**TG 22:2_34:3**

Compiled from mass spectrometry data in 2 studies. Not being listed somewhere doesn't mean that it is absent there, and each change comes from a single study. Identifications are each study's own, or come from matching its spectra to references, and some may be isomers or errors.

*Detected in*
liver (Mus musculus) [1 study]
liver tumor (Mus musculus) [1 study]

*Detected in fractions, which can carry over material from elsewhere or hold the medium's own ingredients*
SH-SY5Y cells, endolysosomes (Homo sapiens) [1 study]

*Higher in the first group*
liver of adult male C57BL/6N mice; high fat diet vs control diet, both PBS injected: 7.7× (n=4)